## Rab5 – Putative Ras-related protein Rab5A in Trypanosoma cruzi

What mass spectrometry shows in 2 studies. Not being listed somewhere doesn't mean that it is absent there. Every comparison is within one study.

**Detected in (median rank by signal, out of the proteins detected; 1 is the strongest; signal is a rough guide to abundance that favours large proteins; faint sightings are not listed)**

cultured cells (Trypanosoma cruzi with Rattus norvegicus); #470 of 3100 (1 study)
cultured cells; #610 of 3200 (1 study)
cultured cells; #1200 of 1900 (1 study)

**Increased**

Trypanosoma cruzi Sylvio X10 amastigotes purified from infected H9-C2 cardiomyocyte cultures vs Trypanosoma cruzi Sylvio X10 epimastigotes from axenic culture | amastigotes vs epimastigotes | 1.3-fold (n=4)
Trypanosoma cruzi Sylvio X10 cell culture-derived trypomastigotes from infected H9-C2 cardiomyocyte cultures vs Trypanosoma cruzi Sylvio X10 epimastigotes from axenic culture | cell-derived trypomastigotes vs epimastigotes | 2.2-fold (n=4)